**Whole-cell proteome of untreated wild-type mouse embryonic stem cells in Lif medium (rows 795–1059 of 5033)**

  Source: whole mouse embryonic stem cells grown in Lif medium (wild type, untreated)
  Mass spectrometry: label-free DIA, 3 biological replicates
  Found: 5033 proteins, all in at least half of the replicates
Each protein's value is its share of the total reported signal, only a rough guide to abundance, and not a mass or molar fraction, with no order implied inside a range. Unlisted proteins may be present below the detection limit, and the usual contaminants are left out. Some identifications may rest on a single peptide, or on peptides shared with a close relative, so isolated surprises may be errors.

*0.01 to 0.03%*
gene	protein
Aamp	Angio-associated migratory cell protein
Acads	Short-chain specific acyl-CoA dehydrogenase, mitochondrial
Aco2	Aconitate hydratase, mitochondrial
Acp1	Low molecular weight phosphotyrosine protein phosphatase
Acp6	Lysophosphatidic acid phosphatase type 6
Akap8	A-kinase anchor protein 8
Alad	Delta-aminolevulinic acid dehydratase
Amt	Aminomethyltransferase, mitochondrial
Anln	Anillin
Anxa3	Annexin A3
Ap2a1	AP-2 complex subunit alpha-1
Ap2m1	AP-2 complex subunit mu
Ap3b1	AP-3 complex subunit beta-1
Arl8b	ADP-ribosylation factor-like protein 8B
Ash2l	Set1/Ash2 histone methyltransferase complex subunit ASH2
Aspscr1	Tether containing UBX domain for GLUT4
Atp5if1	ATPase inhibitor, mitochondrial
Atp5mk	ATP synthase F(0) complex subunit k, mitochondrial
Atp5pb	ATP synthase peripheral stalk subunit b, mitochondrial
Atp6v1e1	V-type proton ATPase subunit E 1
Atxn2l	Ataxin-2-like protein
Bag3	BAG family molecular chaperone regulator 3
Banf1	Barrier-to-autointegration factor
Bckdha	2-oxoisovalerate dehydrogenase subunit alpha, mitochondrial
Bicra	BRD4-interacting chromatin-remodeling complex-associated protein
Blmh	Bleomycin hydrolase
Bola1	BolA-like protein 1
Brix1	Ribosome biogenesis protein BRX1 homolog
Bysl	Bystin
Cap1	Adenylyl cyclase-associated protein 1
Carm1	Histone-arginine methyltransferase CARM1
Cbx1	Chromobox protein homolog 1
Cdc73	Parafibromin
Cdipt	CDP-diacylglycerol--inositol 3-phosphatidyltransferase
Cdk1	Cyclin-dependent kinase 1
Cdk11b	Cyclin-dependent kinase 11B
Cdk2	Cyclin-dependent kinase 2
Cdk9	Cyclin-dependent kinase 9
Cfl2	Cofilin-2
Ciapin1	Anamorsin
Ckap5	Cytoskeleton-associated protein 5
Clint1	Clathrin interactor 1
Clns1a	Methylosome subunit pICln
Clta	Clathrin light chain A
Cnot1	CCR4-NOT transcription complex subunit 1
Cnot10	CCR4-NOT transcription complex subunit 10
Coa3	Cytochrome c oxidase assembly factor 3 homolog, mitochondrial
Col18a1	Collagen alpha-1(XVIII) chain
Copg1	Coatomer subunit gamma-1
Cpsf6	Cleavage and polyadenylation specificity factor subunit 6
Csrp2	Cysteine and glycine-rich protein 2
Cul5	Cullin-5
Cyfip1	Cytoplasmic FMR1-interacting protein 1
Dad1	Dolichyl-diphosphooligosaccharide--protein glycosyltransferase subunit DAD1
Dbnl	Drebrin-like protein
Dcakd	Dephospho-CoA kinase domain-containing protein
Ddx23	Probable ATP-dependent RNA helicase DDX23
Ddx54	ATP-dependent RNA helicase DDX54
Dhodh	Dihydroorotate dehydrogenase (quinone), mitochondrial
Dimt1	Dimethyladenosine transferase
Dkc1	H/ACA ribonucleoprotein complex subunit DKC1
Dlgap5	Disks large-associated protein 5
Dnajb6	DnaJ homolog subfamily B member 6
Dnajc2	DnaJ homolog subfamily C member 2
Dnttip2	Deoxynucleotidyltransferase terminal-interacting protein 2
Drap1	Dr1-associated corepressor
Drg2	Developmentally-regulated GTP-binding protein 2
Edf1	Endothelial differentiation-related factor 1
Efl1	Elongation factor-like GTPase 1
Eif1	Eukaryotic translation initiation factor 1
Eif1ax	Eukaryotic translation initiation factor 1A, X-chromosomal
Eif2b4	Translation initiation factor eIF2B subunit delta
Eif2s3x	Eukaryotic translation initiation factor 2 subunit 3, X-linked
Eif4g2	Eukaryotic translation initiation factor 4 gamma 2
Eif4h	Eukaryotic translation initiation factor 4H
Eif5	Eukaryotic translation initiation factor 5
Elp1	Elongator complex protein 1
Emc8	ER membrane protein complex subunit 8
Eml4	Echinoderm microtubule-associated protein-like 4
Eny2	Transcription and mRNA export factor ENY2
Erh	Enhancer of rudimentary homolog
Erp29	Endoplasmic reticulum resident protein 29
Exosc8	Exosome complex component RRP43
Ezr	Ezrin
Fanci	Fanconi anemia group I protein homolog
Fh	Fumarate hydratase, mitochondrial
Fkbp2	Peptidyl-prolyl cis-trans isomerase FKBP2
G6pdx	Glucose-6-phosphate 1-dehydrogenase X
Gcn1	Stalled ribosome sensor GCN1
Gemin4	Gem (Nuclear organelle) associated protein 4
Glrx5	Glutaredoxin-related protein 5, mitochondrial
Gnai2	Guanine nucleotide-binding protein G(i) subunit alpha-2
Gnpda1	Glucosamine-6-phosphate deaminase 1
Gpi	Glucose-6-phosphate isomerase
Gtf2i	General transcription factor II-I
Gtse1	G2 and S phase-expressed protein 1
Guk1	Guanylate kinase
H2ac20/Hist2h2aa1	Histone H2A type 2-C
Hars1	Histidine--tRNA ligase, cytoplasmic
Hdlbp	Vigilin
Hsd17b12	Very-long-chain 3-oxoacyl-CoA reductase
Hspbap1	HSPB1-associated protein 1
Huwe1	E3 ubiquitin-protein ligase HUWE1
Ikbke	Inhibitor of nuclear factor kappa-B kinase subunit epsilon
Ilf2	Interleukin enhancer-binding factor 2
Impa1	Inositol monophosphatase 1
Kif11	Kinesin-like protein KIF11
Kif2a	Kinesin-like protein KIF2A
Kif2c	Kinesin-like protein KIF2C
Larp7	La-related protein 7
Las1l	Ribosomal biogenesis protein LAS1L
Ldhb	L-lactate dehydrogenase B chain
Lin7c	Protein lin-7 homolog C
Lonp1	Lon protease homolog, mitochondrial
Lrrc40	Leucine-rich repeat-containing protein 40
Lsm4	U6 snRNA-associated Sm-like protein LSm4
Luc7l	Putative RNA-binding protein Luc7-like 1
Map4	Microtubule-associated protein 4
Mapre1	Microtubule-associated protein RP/EB family member 1
Mat2b	Methionine adenosyltransferase 2 subunit beta
Mcmbp	Mini-chromosome maintenance complex-binding protein
Mettl16	RNA N(6)-adenosine-methyltransferase METTL16
Mical1	[F-actin]-monooxygenase MICAL1
Mov10	Putative helicase MOV-10
Mpdu1	Mannose-P-dolichol utilization defect 1 protein
Mrpl11	Large ribosomal subunit protein uL11m
Mrpl4	Large ribosomal subunit protein uL4m
Mrpl53	Large ribosomal subunit protein mL53
Mrps30	Large ribosomal subunit protein mL65
Mta2	Metastasis-associated protein MTA2
Mtap	S-methyl-5'-thioadenosine phosphorylase
Mthfd1l	Monofunctional C1-tetrahydrofolate synthase, mitochondrial
Myef2	Myelin expression factor 2
Myh10	Myosin-10
Naa25	N-alpha-acetyltransferase 25, NatB auxiliary subunit
Nampt	Nicotinamide phosphoribosyltransferase
Napa	Alpha-soluble NSF attachment protein
Ncbp2	Nuclear cap-binding protein subunit 2
Ndufs1	NADH-ubiquinone oxidoreductase 75 kDa subunit, mitochondrial
Ngdn	Neuroguidin
Nip7	60S ribosome subunit biogenesis protein NIP7 homolog
Nmral1	NmrA-like family domain-containing protein 1
Nmt1	Glycylpeptide N-tetradecanoyltransferase 1
Nol6	Nucleolar protein 6
Nufip2	FMR1-interacting protein NUFIP2
Nup107	Nuclear pore complex protein Nup107
Nup133	Nuclear pore complex protein Nup133
Nup153	Nuclear pore complex protein Nup153
Nup155	Nuclear pore complex protein Nup155
Nup160	Nuclear pore complex protein Nup160
Nup205	Nucleoporin 205
Nup37	Nucleoporin Nup37
Nup50	Nuclear pore complex protein Nup50
Nup85	Nuclear pore complex protein Nup85
Nup88	Nuclear pore complex protein Nup88
Nup98	Nuclear pore complex protein Nup98-Nup96
Oat	Ornithine aminotransferase, mitochondrial
P4ha1	Prolyl 4-hydroxylase subunit alpha-1
Pafah1b1	Platelet-activating factor acetylhydrolase IB subunit beta
Pak2	Serine/threonine-protein kinase PAK 2
Parp1	Poly [ADP-ribose] polymerase 1
Pbdc1	Protein PBDC1
Pdcd10	Programmed cell death protein 10
Pebp1	Phosphatidylethanolamine-binding protein 1
Pfkp	ATP-dependent 6-phosphofructokinase, platelet type
Plaa	Phospholipase A-2-activating protein
Plk1	Serine/threonine-protein kinase PLK1
Plp2	Proteolipid protein 2
Pmpca	Mitochondrial-processing peptidase subunit alpha
Polr1b	DNA-directed RNA polymerase I subunit RPA2
Polr1c	DNA-directed RNA polymerases I and III subunit RPAC1
Polr2b	DNA-directed RNA polymerase II subunit RPB2
Polr2h	DNA-directed RNA polymerases I, II, and III subunit RPABC3
Por	NADPH--cytochrome P450 reductase
Ppat	Amidophosphoribosyltransferase
Ppcs	Phosphopantothenate--cysteine ligase
Ppm1a	Protein phosphatase 1A
Ppm1g	Protein phosphatase 1G
Ppp1cb	Serine/threonine-protein phosphatase PP1-beta catalytic subunit
Ppp1r12a	Protein phosphatase 1 regulatory subunit 12A
Ppp2r1b	Serine/threonine-protein phosphatase 2A 65 kDa regulatory subunit A beta isoform
Ppp3cb	Serine/threonine-protein phosphatase 2B catalytic subunit beta isoform
Prep	Prolyl endopeptidase
Prpf6	Pre-mRNA-processing factor 6
Prrc2c	Protein PRRC2C
Prune1	Exopolyphosphatase PRUNE1
Psmd6	26S proteasome non-ATPase regulatory subunit 6
Psme1	Proteasome activator complex subunit 1
Psrc1	Proline/serine-rich coiled-coil protein 1
Puf60	Poly(U)-binding-splicing factor PUF60
Pus7	Pseudouridylate synthase 7 homolog
Pycr2	Pyrroline-5-carboxylate reductase 2
Rai14	Ankycorbin
Rap1b	Ras-related protein Rap-1b
Rbbp7	Histone-binding protein RBBP7
Rbm34	RNA-binding protein 34
Rfc5	Replication factor C subunit 5
Rnpep	Aminopeptidase B
Rpa1	Replication protein A 70 kDa DNA-binding subunit
Rpf2	Ribosome production factor 2 homolog
Rpl7l1	Large ribosomal subunit protein uL30-like 1
Rps5	Small ribosomal subunit protein uS7
Rrm2	Ribonucleoside-diphosphate reductase subunit M2
Rrp12	RRP12-like protein
Rrs1	Ribosome biogenesis regulatory protein homolog
Rtcb	RNA-splicing ligase RtcB homolog
Safb	Scaffold attachment factor B1
Scp2	Sterol carrier protein 2
Sdad1	Protein SDA1 homolog
Sec31a	Protein transport protein Sec31A
Senp3	Sentrin-specific protease 3
Serpinb5	Serpin B5
Sin3a	Paired amphipathic helix protein Sin3a
Slc16a3	Monocarboxylate transporter 4
Slc2a3	Solute carrier family 2, facilitated glucose transporter member 3
Slx9	Ribosome biogenesis protein SLX9 homolog
Smarca4	SWI/SNF-related matrix-associated actin-dependent regulator of chromatin subfamily A member 4
Smarcb1	SWI/SNF-related matrix-associated actin-dependent regulator of chromatin subfamily B member 1
Smarcc1	SWI/SNF complex subunit SMARCC1
Smc2	Structural maintenance of chromosomes protein 2
Smc3	Structural maintenance of chromosomes protein 3
Smu1	WD40 repeat-containing protein SMU1
Snrpa	U1 small nuclear ribonucleoprotein A
Snrpc	U1 small nuclear ribonucleoprotein C
Snw1	SNW domain-containing protein 1
Snx5	Sorting nexin-5
Srp54	Signal recognition particle subunit SRP54
Srp68	Signal recognition particle subunit SRP68
Srsf10	Serine/arginine-rich splicing factor 10
Srsf9	Serine/arginine-rich splicing factor 9
Ssr1	Translocon-associated protein subunit alpha
Sugt1	Protein SGT1 homolog
Sumo1	Small ubiquitin-related modifier 1
Tars2	Threonine--tRNA ligase, mitochondrial
Tbcb	Tubulin-folding cofactor B
Tcof1	Treacle protein
Tecr	Very-long-chain enoyl-CoA reductase
Tex10	Testis-expressed protein 10
Thoc1	THO complex subunit 1
Tial1	Nucleolysin TIAR
Tle3	Transducin-like enhancer protein 3
Tomm40	Mitochondrial import receptor subunit TOM40 homolog
Top1	DNA topoisomerase 1
Top2a	DNA topoisomerase 2-alpha
Trim25	E3 ubiquitin/ISG15 ligase TRIM25
Trir	Telomerase RNA component interacting RNase
Trmt1	tRNA (guanine(26)-N(2))-dimethyltransferase
Tusc3	Dolichyl-diphosphooligosaccharide--protein glycosyltransferase subunit TUSC3
Txnl1	Thioredoxin-like protein 1
Ubfd1	Ubiquitin domain-containing protein UBFD1
Ubxn1	UBX domain-containing protein 1
Uchl1	Ubiquitin carboxyl-terminal hydrolase isozyme L1
Use1	Vesicle transport protein USE1
Uso1	General vesicular transport factor p115
Usp7	Ubiquitin carboxyl-terminal hydrolase 7
Utp20	Small subunit processome component 20 homolog
Utp6	U3 small nucleolar RNA-associated protein 6 homolog
Wars1	Tryptophan--tRNA ligase, cytoplasmic
Wdr36	WD repeat domain 36
Wdr43	WD repeat-containing protein 43
Xpnpep1	Xaa-Pro aminopeptidase 1
Xpot	Exportin-T
Xrcc5	X-ray repair cross-complementing protein 5
Zc3h11a	Zinc finger CCCH domain-containing protein 11A
Zfp980	Zinc finger protein 980